== A0A087WZB1 – NADH-cytochrome b5 reductase 3, Homo sapiens ==

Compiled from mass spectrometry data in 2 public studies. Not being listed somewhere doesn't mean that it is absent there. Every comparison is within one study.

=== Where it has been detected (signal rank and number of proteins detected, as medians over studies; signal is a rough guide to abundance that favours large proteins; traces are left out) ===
- ACH-3P cells: no. 940 of 2600 (1 study)
- Caki-1 cells: no. 1200 of 2200 (1 study)
- 786-O cells: no. 1100 of 1600 (1 study)